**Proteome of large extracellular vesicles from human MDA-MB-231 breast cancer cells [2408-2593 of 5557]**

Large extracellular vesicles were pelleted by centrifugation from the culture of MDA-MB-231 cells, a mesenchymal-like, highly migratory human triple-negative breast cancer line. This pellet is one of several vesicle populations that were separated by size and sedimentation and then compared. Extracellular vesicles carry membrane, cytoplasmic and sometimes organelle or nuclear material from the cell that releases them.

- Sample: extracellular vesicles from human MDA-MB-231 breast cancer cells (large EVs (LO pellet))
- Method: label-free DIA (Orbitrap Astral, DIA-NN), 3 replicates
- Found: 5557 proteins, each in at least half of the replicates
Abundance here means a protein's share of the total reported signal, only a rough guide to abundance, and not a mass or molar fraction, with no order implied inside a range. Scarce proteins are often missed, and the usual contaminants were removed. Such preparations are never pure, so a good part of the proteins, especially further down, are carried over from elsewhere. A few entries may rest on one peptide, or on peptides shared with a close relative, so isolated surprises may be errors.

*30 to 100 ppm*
- ABCD4 – Lysosomal cobalamin transporter ABCD4 [O14678]
- ACAD8 – Isobutyryl-CoA dehydrogenase, mitochondrial [Q9UKU7]
- ACAN – Aggrecan core protein [P16112]
- ACP1 – Low molecular weight phosphotyrosine protein phosphatase [P24666]
- AK4 – Adenylate kinase 4, mitochondrial [P27144]
- AMPD2 – AMP deaminase 2 [Q01433]
- APEX1 – DNA repair nuclease/redox regulator APEX1 [P27695]
- ARF5 – ADP-ribosylation factor 5 [P84085]
- ARHGEF2 – Rho guanine nucleotide exchange factor 2 [Q92974]
- ATP11C – Phospholipid-transporting ATPase IG [Q8NB49]
- ATP13A1 – Endoplasmic reticulum transmembrane helix translocase [Q9HD20]
- ATP8A1 – Phospholipid-transporting ATPase IA [Q9Y2Q0]
- ATP8B1 – Phospholipid-transporting ATPase IC [O43520]
- ATXN10 – Ataxin-10 [Q9UBB4]
- B3GAT3 – Galactosylgalactosylxylosylprotein 3-beta-glucuronosyltransferase 3 [O94766]
- BAG6 – Large proline-rich protein BAG6 [P46379]
- BCAT1 – Branched-chain-amino-acid aminotransferase, cytosolic [P54687]
- BDH1 – D-beta-hydroxybutyrate dehydrogenase, mitochondrial [Q02338]
- BET1L – BET1-like protein [Q9NYM9]
- BPNT1 – 3'(2'),5'-bisphosphate nucleotidase 1 [O95861]
- C1GALT1C1 – C1GALT1-specific chaperone 1 [Q96EU7]
- CAST – Calpastatin [P20810]
- CBFB – Core-binding factor subunit beta [Q13951]
- CFAP20 – Cilia- and flagella-associated protein 20 [Q9Y6A4]
- CHST14 – Carbohydrate sulfotransferase 14 [Q8NCH0]
- CHST3 – Carbohydrate sulfotransferase 3 [Q7LGC8]
- CIB1 – Calcium and integrin-binding protein 1 [Q99828]
- CLN3 – Battenin [Q13286]
- CNN2 – Calponin-2 [Q99439]
- COL10A1 – Collagen alpha-1(X) chain [Q03692]
- CREG1 – Protein CREG1 [O75629]
- CTDSP1 – Carboxy-terminal domain RNA polymerase II polypeptide A small phosphatase 1 [Q9GZU7]
- CWC22 – Pre-mRNA-splicing factor CWC22 homolog [Q9HCG8]
- CYB561 – Transmembrane ascorbate-dependent reductase CYB561 [P49447]
- DCTN4 – Dynactin subunit 4 [Q9UJW0]
- DDX1 – ATP-dependent RNA helicase DDX1 [Q92499]
- DHRS7B – Dehydrogenase/reductase SDR family member 7B [Q6IAN0]
- DHX29 – ATP-dependent RNA helicase DHX29 [Q7Z478]
- DIP2B – Disco-interacting protein 2 homolog B [Q9P265]
- DOLK – Dolichol kinase [Q9UPQ8]
- EARS2 – Nondiscriminating glutamyl-tRNA synthetase EARS2, mitochondrial [Q5JPH6]
- ELOC – Elongin-C [Q15369]
- ENDOG – Endonuclease G, mitochondrial [Q14249]
- EXOC2 – Exocyst complex component 2 [Q96KP1]
- FADS1 – Acyl-CoA (8-3)-desaturase [O60427]
- FAM20C – Extracellular serine/threonine protein kinase FAM20C [Q8IXL6]
- FNTA – Protein farnesyltransferase/geranylgeranyltransferase type-1 subunit alpha [P49354]
- FUCA2 – Plasma alpha-L-fucosidase [Q9BTY2]
- GALNT3 – Polypeptide N-acetylgalactosaminyltransferase 3 [Q14435]
- GBE1 – 1,4-alpha-glucan-branching enzyme [Q04446]
- GCLM – Glutamate--cysteine ligase regulatory subunit [P48507]
- GET1 – Guided entry of tail-anchored proteins factor 1 [O00258]
- GIPC1 – PDZ domain-containing protein GIPC1 [O14908]
- GLIPR1 – Glioma pathogenesis-related protein 1 [P48060]
- GLRX – Glutaredoxin-1 [P35754]
- GMPPB – Mannose-1-phosphate guanylyltransferase catalytic subunit beta [Q9Y5P6]
- GNE – Bifunctional UDP-N-acetylglucosamine 2-epimerase/N-acetylmannosamine kinase [Q9Y223]
- GNL1 – Guanine nucleotide-binding protein-like 1 [P36915]
- GOLPH3 – Golgi phosphoprotein 3 [Q9H4A6]
- GPR108 – Protein GPR108 [Q9NPR9]
- GPX3 – Glutathione peroxidase 3 [P22352]
- GSPT1 – Eukaryotic peptide chain release factor GTP-binding subunit ERF3A [P15170]
- HEBP1 – Heme-binding protein 1 [Q9NRV9]
- IGF1R – Insulin-like growth factor 1 receptor [P08069]
- IL10RB – Interleukin-10 receptor subunit beta [Q08334]
- ITCH – E3 ubiquitin-protein ligase Itchy homolog [Q96J02]
- ITGB3 – Integrin beta-3 [P05106]
- ITSN2 – Intersectin-2 [Q9NZM3]
- KCTD12 – BTB/POZ domain-containing protein KCTD12 [Q96CX2]
- KIDINS220 – Kinase D-interacting substrate of 220 kDa [Q9ULH0]
- KYAT3 – Kynurenine--oxoglutarate transaminase 3 [Q6YP21]
- LAPTM4A – Lysosomal-associated transmembrane protein 4A [Q15012]
- LMBR1 – Limb region 1 protein homolog [Q8WVP7]
- LRP8 – Low-density lipoprotein receptor-related protein 8 [Q14114]
- LSM6 – U6 snRNA-associated Sm-like protein LSm6 [P62312]
- MAN1B1 – Endoplasmic reticulum mannosyl-oligosaccharide 1,2-alpha-mannosidase [Q9UKM7]
- MATR3 – Matrin-3 [P43243]
- MCCC2 – Methylcrotonoyl-CoA carboxylase beta chain, mitochondrial [Q9HCC0]
- MCM3 – DNA replication licensing factor MCM3 [P25205]
- MEMO1 – Protein MEMO1 [Q9Y316]
- MMUT – Methylmalonyl-CoA mutase, mitochondrial [P22033]
- MRPL17 – Large ribosomal subunit protein bL17m [Q9NRX2]
- MRPS25 – Small ribosomal subunit protein mS25 [P82663]
- MRPS28 – Small ribosomal subunit protein bS1m [Q9Y2Q9]
- MTAP – S-methyl-5'-thioadenosine phosphorylase [Q13126]
- MTREX – Exosome RNA helicase MTR4 [P42285]
- MYCBP – c-Myc-binding protein [Q99417]
- MYO1E – Unconventional myosin-Ie [Q12965]
- NAXD – ATP-dependent (S)-NAD(P)H-hydrate dehydratase [Q8IW45]
- NDST1 – Bifunctional heparan sulfate N-deacetylase/N-sulfotransferase 1 [P52848]
- NDUFA8 – NADH dehydrogenase [ubiquinone] 1 alpha subcomplex subunit 8 [P51970]
- NDUFC2 – NADH dehydrogenase [ubiquinone] 1 subunit C2 [O95298]
- NIT1 – Deaminated glutathione amidase [Q86X76]
- NOTCH2 – Neurogenic locus notch homolog protein 2 [Q04721]
- NPLOC4 – Nuclear protein localization protein 4 homolog [Q8TAT6]
- NUP205 – Nuclear pore complex protein Nup205 [Q92621]
- ORAI1 – Calcium release-activated calcium channel protein 1 [Q96D31]
- OTULINL – Inactive ubiquitin thioesterase OTULINL [Q9NUU6]
- PACS1 – Phosphofurin acidic cluster sorting protein 1 [Q6VY07]
- PC – Pyruvate carboxylase, mitochondrial [P11498]
- PFDN5 – Prefoldin subunit 5 [Q99471]
- PHKA1 – Phosphorylase b kinase regulatory subunit alpha, skeletal muscle isoform [P46020]
- PIP4K2A – Phosphatidylinositol 5-phosphate 4-kinase type-2 alpha [P48426]
- PISD – Phosphatidylserine decarboxylase proenzyme, mitochondrial [Q9UG56]
- PLPBP – Pyridoxal phosphate homeostasis protein [O94903]
- PLPP4 – Phospholipid phosphatase 4 [Q5VZY2]
- PNPO – Pyridoxine-5'-phosphate oxidase [Q9NVS9]
- POF1B – Protein POF1B [Q8WVV4]
- POLRMT – DNA-directed RNA polymerase, mitochondrial [O00411]
- PPIE – Peptidyl-prolyl cis-trans isomerase E [Q9UNP9]
- PPP3CB – Serine/threonine-protein phosphatase 2B catalytic subunit beta isoform [P16298]
- PPP4C – Serine/threonine-protein phosphatase 4 catalytic subunit [P60510]
- PPP5C – Serine/threonine-protein phosphatase 5 [P53041]
- PSMB4 – Proteasome subunit beta type-4 [P28070]
- PSMC6 – 26S proteasome regulatory subunit 10B [P62333]
- PSMD9 – 26S proteasome non-ATPase regulatory subunit 9 [O00233]
- PSME4 – Proteasome activator complex subunit 4 [Q14997]
- PSPC1 – Paraspeckle component 1 [Q8WXF1]
- PTER – N-acetyltaurine hydrolase [Q96BW5]
- PTGES2 – Prostaglandin E synthase 2 [Q9H7Z7]
- PTPN1 – Tyrosine-protein phosphatase non-receptor type 1 [P18031]
- RAB12 – Ras-related protein Rab-12 [Q6IQ22]
- RAB9A – Ras-related protein Rab-9A [P51151]
- RANBP3 – Ran-binding protein 3 [Q9H6Z4]
- RBM12 – RNA-binding protein 12 [Q9NTZ6]
- RBMX – RNA-binding motif protein, X chromosome [P38159]
- RHBDF1 – Inactive rhomboid protein 1 [Q96CC6]
- RMDN1 – Regulator of microtubule dynamics protein 1 [Q96DB5]
- ROMO1 – Reactive oxygen species modulator 1 [P60602]
- RPS10 – Small ribosomal subunit protein eS10 [P46783]
- RRAGC – Ras-related GTP-binding protein C [Q9HB90]
- RTN1 – Reticulon-1 [Q16799]
- S100A16 – Protein S100-A16 [Q96FQ6]
- SEC31A – Protein transport protein Sec31A [O94979]
- SEMA4B – Semaphorin-4B [Q9NPR2]
- SEPTIN8 – Septin-8 [Q92599]
- SIGMAR1 – Sigma non-opioid intracellular receptor 1 [Q99720]
- SLC12A9 – Solute carrier family 12 member 9 [Q9BXP2]
- SLC25A19 – Mitochondrial thiamine pyrophosphate carrier [Q9HC21]
- SLC4A7 – Sodium bicarbonate cotransporter 3 [Q9Y6M7]
- SLC6A9 – Sodium- and chloride-dependent glycine transporter 1 [P48067]
- SLC7A6 – Y+L amino acid transporter 2 [Q92536]
- SLCO2A1 – Solute carrier organic anion transporter family member 2A1 [Q92959]
- SNRPE – Small nuclear ribonucleoprotein E [P62304]
- SNRPGP15 – Putative small nuclear ribonucleoprotein G-like protein 15 [A8MWD9]
- SNX5 – Sorting nexin-5 [Q9Y5X3]
- SPG7 – Mitochondrial inner membrane m-AAA protease component paraplegin [Q9UQ90]
- SPRY4 – Protein sprouty homolog 4 [Q9C004]
- SRC – Proto-oncogene tyrosine-protein kinase Src [P12931]
- SRGAP2 – SLIT-ROBO Rho GTPase-activating protein 2 [O75044]
- SRSF9 – Serine/arginine-rich splicing factor 9 [Q13242]
- STARD3 – StAR-related lipid transfer protein 3 [Q14849]
- STC1 – Stanniocalcin-1 [P52823]
- STRN – Striatin [O43815]
- STX2 – Syntaxin-2 [P32856]
- SUN2 – SUN domain-containing protein 2 [Q9UH99]
- SVIP – Small VCP/p97-interacting protein [Q8NHG7]
- SWAP70 – Switch-associated protein 70 [Q9UH65]
- TMED3 – Transmembrane emp24 domain-containing protein 3 [Q9Y3Q3]
- TMEM185B – Transmembrane protein 185B [Q9H7F4]
- TNFRSF12A – Tumor necrosis factor receptor superfamily member 12A [Q9NP84]
- TOMM5 – Mitochondrial import receptor subunit TOM5 homolog [Q8N4H5]
- TOP2A – DNA topoisomerase 2-alpha [P11388]
- TRAPPC5 – Trafficking protein particle complex subunit 5 [Q8IUR0]
- TRIM56 – E3 ubiquitin-protein ligase TRIM56 [Q9BRZ2]
- TRIP10 – Cdc42-interacting protein 4 [Q15642]
- TSEN2 – tRNA-splicing endonuclease subunit Sen2 [Q8NCE0]
- TUBB2A – Tubulin beta-2A chain [Q13885]
- TWF1 – Twinfilin-1 [Q12792]
- TXNDC15 – Thioredoxin domain-containing protein 15 [Q96J42]
- UBE2E3 – Ubiquitin-conjugating enzyme E2 E3 [Q969T4]
- UBQLN1 – Ubiquilin-1 [Q9UMX0]
- UFD1 – Ubiquitin recognition factor in ER-associated degradation protein 1 [Q92890]
- UGT8 – 2-hydroxyacylsphingosine 1-beta-galactosyltransferase [Q16880]
- UNC93B1 – Protein unc-93 homolog B1 [Q9H1C4]
- UQCC1 – Ubiquinol-cytochrome c reductase complex assembly factor 1 [Q9NVA1]
- URM1 – Ubiquitin-related modifier 1 [Q9BTM9]
- UROD – Uroporphyrinogen decarboxylase [P06132]
- UTRN – Utrophin [P46939]
- VAMP7 – Vesicle-associated membrane protein 7 [P51809]
- VPS33A – Vacuolar protein sorting-associated protein 33A [Q96AX1]
- XPNPEP1 – Xaa-Pro aminopeptidase 1 [Q9NQW7]
- XPO5 – Exportin-5 [Q9HAV4]
- XPOT – Exportin-T [O43592]
- YARS1 – Tyrosine--tRNA ligase, cytoplasmic [P54577]
- YIPF1 – Protein YIPF1 [Q9Y548]